# his5 Imidazoleglycerol-phosphate dehydratase, Schizosaccharomyces pombe [P40374]

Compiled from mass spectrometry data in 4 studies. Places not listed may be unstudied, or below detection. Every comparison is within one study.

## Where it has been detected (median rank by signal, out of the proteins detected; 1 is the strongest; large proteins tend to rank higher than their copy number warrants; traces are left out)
• cultured cells: no. 730 of 2400 (2 studies, 550 to 910)

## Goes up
• thiamine (3 h, slp1 repression) vs no thiamine (3 h), in fission yeast p41-nmt1:slp1 cells grown in EMM: quantified only in 3 h thiamine (n=4)
• phosphate starvation for 12 h vs phosphate-replete medium, in culture medium of Schizosaccharomyces pombe cells grown in defined synthetic medium for 12 h: 2.7-fold (n=3)